## LIMS1 LIM and senescent cell antigen-like-containing domain protein in Bos taurus

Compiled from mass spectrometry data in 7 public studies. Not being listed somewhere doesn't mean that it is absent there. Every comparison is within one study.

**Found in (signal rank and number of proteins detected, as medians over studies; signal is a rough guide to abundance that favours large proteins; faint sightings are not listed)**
granulosa cells [#1500 of 4100 (1 study)]
rumen epithelium [#2000 of 3000 (1 study)]
kidney [#2700 of 5200 (1 study)]
MDBK cells [#2200 of 3100 (1 study)]
arcuate nucleus [#2500 of 4300 (1 study)]
MDBK cells (Bos taurus with Caprine alphaherpesvirus 1) [#2200 of 3100 (1 study)]

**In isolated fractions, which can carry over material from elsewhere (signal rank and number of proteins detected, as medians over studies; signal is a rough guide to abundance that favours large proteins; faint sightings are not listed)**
blood serum, filter-retained particles [#240 of 1100 (1 study)]
ovarian medulla, decellularized extracellular matrix [#450 of 2200 (1 study)]
oviduct, decellularized extracellular matrix [#560 of 2500 (1 study)]